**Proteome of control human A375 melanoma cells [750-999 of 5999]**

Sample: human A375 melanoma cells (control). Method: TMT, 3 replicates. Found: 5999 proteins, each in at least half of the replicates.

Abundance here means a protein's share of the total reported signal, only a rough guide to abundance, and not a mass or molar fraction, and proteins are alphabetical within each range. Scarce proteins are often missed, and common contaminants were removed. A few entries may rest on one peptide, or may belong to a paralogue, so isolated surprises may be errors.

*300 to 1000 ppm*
A0A140VK39 (Protein phosphatase methylesterase 1); A0A140VK46 (Proteasome subunit beta); A0A384MTY2 (Epididymis secretory sperm binding protein); A0A384NL74 (Epididymis secretory sperm binding protein); A8K8F0 (Glyoxalase domain-containing protein 4); ABCF2 [A0A090N7Y2]; ABHD10 [Q9NUJ1]; ACAA2 [P42765]; ACAD9 [Q9H845]; ACIN1 [Q9UKV3]; ACOT9 [Q9Y305]; ACTL6A [O96019]; ACTR2 [P61160]; ADSS [A0A024R5Q7]; AIMP1 [Q12904].
ALCAM [Q13740]; ANP32E [Q9BTT0]; AP2M1 [C9JPV8]; AP3D1 [O14617]; APEX1 [Q5TZP7]; ARF4 [P18085]; ARHGAP1 [Q07960]; ARHGEF2 [V9GYM8]; ASNS [P08243]; ATP1B1 [P05026]; ATP6V0D1 [F5GYQ1]; B3KXW5 (AP-1 complex subunit gamma); B4DJ30 (cDNA FLJ61290, highly similar to Neutral alpha-glucosidase AB); B4DT15 (Zinc phosphodiesterase ELAC protein 2); B4DV28 (cDNA FLJ54170, highly similar to Cytosolic nonspecific dipeptidase).
B4DX78 (RNA helicase); B4E2A6 (cDNA FLJ55508, highly similar to Sad1/unc-84-like protein 2); B7Z3R7 (cDNA FLJ55466, highly similar to G-rich sequence factor 1); BTAF1 [O14981]; BZW2 [Q9Y6E2]; C7orf24 [A0A090N7V5]; CAPG [P40121]; CAPNS1 [P04632]; CAPRIN1 [Q14444]; CHCHD3 [C9JRZ6]; CLUH [A0A494C0R8]; CNN3 [Q15417]; CPD [O75976]; CPSF2 [A0A024R6H0]; CPSF7 [Q8N684].
CPT2 [P23786]; CTSC [P53634]; CUL4A [Q13619]; DARS2 [Q6PI48]; DCPS [A0A384MTI8]; DCTN2 [A0A384MDU9]; DDX54 [Q8TDD1]; EDC4 [A0A8B0RAT7]; EIF1AX [P47813]; EIF5 [Q6IBU0]; ERO1A [Q96HE7]; FACL4 [Q8TAF6]; G3BP2 [A0A024RDB2]; GFM1 [Q96RP9]; GOT1 [P17174].
hCG_18987 [A0A384MDS4]; HDAC1 [Q6IT96]; HP1BP3 [Q5SSJ5]; ITPA [A0A0S2Z3W7]; KLC1 [G3V5R9]; LAS1L [Q9Y4W2]; LGALS3BP [Q08380]; MIA3 [Q5JRA6]; MOGS [Q13724]; MTOR [A0A8V8TRG9]; MYO18A [Q92614]; NCKAP1 [Q9Y2A7]; NDUFS2 [O75306]; NFKB1 [D6RH30]; NOLC1 [A0A0A0MRM9].
NSFL1C [Q9UNZ2]; NUDCD1 [Q96RS6]; PABPC4 [Q6IQ30]; PELP1 [Q8IZL8]; PES1 [B5MCF9]; PFKM [P08237]; PGAM5 [Q96HS1]; PLCB3 [Q01970]; PMPCA [Q10713]; POP1 [Q96F88]; PRPF31 [Q8WWY3]; PSMB1 [P20618]; PSMB5 [P28074]; PTPN1 [A8K3M3]; Q2TNB3 (Cell migration-inducing protein 22).
Q8TAS0 (ATP synthase subunit gamma); RAB13 [Q504R6]; RAB14 [P61106]; RAD21 [A0A024R9J0]; RBM10 [A0A0S2Z4W4]; RCC1 [Q5T081]; RDX [A0A2R8Y5S7]; RIF1 [Q5UIP0]; RPL11 [Q5VVC8]; RPL13 [P26373]; RPL19 [A0A7I2YQG2]; RPL21 [Q6IAX2]; RPL36 [Q9Y3U8]; RPRD2 [Q5VT52]; RPS15 [P62841].
RPS16 [M0R210]; RPS25 [P62851]; SAFB2 [Q14151]; SAMHD1 [Q9Y3Z3]; SARS1 [Q5T5C7]; SBDS [Q9Y3A5]; SEC13 [P55735]; SEC61A1 [B4DR61]; SEC63 [A0A0S2Z5M1]; SF3B4 [Q15427]; SFXN1 [Q9H9B4]; SLC7A5 [Q01650]; SMARCC2 [A0A024RB22]; SNRP70 [A0A024QZD5]; TES [Q9UGI8].
TOP2A [P11388]; TRIP12 [A0A6Q8PHK0]; TSFM [P43897]; TUBB6 [Q9BUF5]; UBE3A [A0A6Q8PHE5]; UCHL5 [Q9Y5K5]; UMPS [A8K5J1]; USP10 [Q14694]; USP15 [Q9Y4E8]; WDR3 [Q9UNX4]; WDR43 [Q15061]; XPO1 [O14980]; ZFR [B2RNR6]; ZNF638 [Q14966].

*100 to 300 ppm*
A0A384NL53 (Carbonyl reductase (NADPH)); A8K5U9 (cDNA FLJ75056, highly similar to Homo sapiens phosphatidylinositol binding clathrin assembly protein (PICALM), mRNA); A8K7Q1 (Nucleobindin-1); A8K9T9 (phosphoribosylformylglycinamidine synthase); ACTA2 [Q13707]; APEH [P13798]; AQR [A0A024R9L1]; ARID1A [A0A0S2Q0B1]; ATAD3A [Q9NVI7]; ATP5PO [P48047]; B2R6U8 (Cleavage and polyadenylation specificity factor subunit 5); B2RDE1 (cDNA, FLJ96568, highly similar to Homo sapiens tropomyosin 3 (TPM3), mRNA); B3KNC3 (Nucleolar complex protein 2 homolog); B3KNH5 (cDNA FLJ14622 fis, clone NT2RP2000147, highly similar to Adaptor-related protein complex 1 mu-1 subunit); B3KPV5 (cDNA FLJ32300 fis, clone PROST2002227, highly similar to U3 small nucleolar ribonucleoprotein protein MPP10); B3KPZ7 (cDNA FLJ32517 fis, clone SMINT1000117, highly similar to Pyruvate dehydrogenase (lipoamide)-phosphatase 1); B3KX16 (cDNA FLJ44469 fis, clone UTERU2026090, highly similar to Cartilage-associated protein); B4DSV8 (cDNA FLJ54146, highly similar to Growth hormone-inducible transmembrane protein); B7Z6I3 (DNA ligase); BMS1 [Q14692]; CALD1 [E7EX44]; CD59 [A0A2U3TZL5]; CIAPIN1 [Q6FI81]; CLINT1 [A0A0S2Z5H3].
CLPB [Q9H078]; COPE [O14579]; COPS2 [P61201]; COX4I1 [P13073]; CPSF1 [Q10570]; CRYZ [Q08257]; CSNK2A1 [E7EU96]; CSTF2 [P33240]; CSTF3 [Q12996]; CTR9 [Q6PD62]; CUL3 [Q13618]; DAG1 [A0A024R2W4]; DBI [B8ZWD1]; DDX39B [Q13838]; DDX41 [Q9UJV9]; DKFZp762M013 [Q69YP1]; DNAJC8 [O75937]; DPYSL2 [Q16555]; DRG1 [Q9Y295]; EBNA1BP2 [Q99848]; EIF2B1 [Q14232]; EIF3L [Q9Y262]; ESD [A0A140VJJ2]; EXOSC8 [Q96B26].
FXR2 [P51116]; GTF2F1 [P35269]; HACD3 [Q9P035]; HAT1 [O14929]; HEL20 [V9HWF9]; HLA-DRA [P01903]; HNRNPK [B4DUQ1]; IDE [A0A7I2V610]; IFIT3 [Q5T765]; KIF14 [Q15058]; METAP2 [A0A140VJE3]; MRE11 [P49959]; MRPL37 [Q9BZE1]; MRPS27 [A0A8Q3WKZ8]; MTCH2 [Q9Y6C9]; MTPN [P58546]; NAPA [P54920]; NDUFV1 [G3V0I5]; NIBAN1 [Q9BZQ8]; NMT1 [A0A7I2V539]; NOC3L [Q8WTT2]; NOL6 [Q9H6R4]; NPLOC4 [Q8TAT6]; NUP62 [P37198].
NUP88 [Q99567]; OAS3 [A0A7P0T9W6]; OXSR1 [O95747]; PAGE5 [Q96GU1]; PEBP1 [P30086]; PITPNB [P48739]; PNN [Q9H307]; POGZ [A0A8V8TQ67]; PPA2 [Q9H2U2]; PRKCD [Q05655]; PSMA2 [P25787]; PSMB2 [P49721]; PSMD14 [O00487]; PSMD7 [P51665]; Q59G24 (Activated RNA polymerase II transcriptional coactivator p15); Q5U043 (S-(hydroxymethyl)glutathione dehydrogenase); RACGAP1 [A0A024R136]; RALY [Q9UKM9]; RB1 [A0A3B3IS71]; RBBP7 [Q6FHQ0]; RNF213 [A0A0A0MTC1]; RPL27 [E4W6B6]; RPL30 [A0A024R9D3]; RPLP0 [P05388].
RPS10 [P46783]; RRP1B [Q14684]; RTF1 [Q92541]; SEC22B [O75396]; SERPINB8 [P50452]; SLC25A11 [Q02978]; SLC26A2 [P50443]; SMARCC1 [Q58EY4]; SORBS2 [A0A8Q3WKK4]; SVIL [A0A6I8PIX7]; TATDN1 [Q6P1N9]; TJP2 [A0A024R233]; TKFC [Q3LXA3]; TWF1 [Q12792]; TWF2 [Q6IBS0]; UBA3 [Q8TBC4]; UNC45A [A0A1W2PNX8]; USP11 [G5E9A6]; VBP1 [P61758]; WDR75 [Q8IWA0].